Ras-related protein Rab-21 (RAB21) in Gallus gallus

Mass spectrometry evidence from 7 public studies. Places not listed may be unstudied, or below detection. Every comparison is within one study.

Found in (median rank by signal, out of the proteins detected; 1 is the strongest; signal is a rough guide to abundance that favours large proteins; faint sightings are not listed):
- brain | #1200 of 6300 (1 study)
- DT40 cells | #1200 of 5100 (2 studies, 1000 to 1300)
- chondrogenic micromass culture | #1300 of 5900 (1 study)
- midbrain | #1400 of 5800 (1 study)
- liver | #1700 of 5300 (1 study)
- bursa of Fabricius (Gallus gallus with Reticuloendotheliosis virus) | #3400 of 5600 (1 study)

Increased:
- chondrogenic micromass cultures from chicken embryonic limb bud chondroprogenitor cells | day 15 vs day 1 of chondrogenic culture | 2.5-fold (n=3)
- chondrogenic micromass cultures from chicken embryonic limb bud chondroprogenitor cells | day 6 vs day 1 of chondrogenic culture | 1.8-fold (n=3)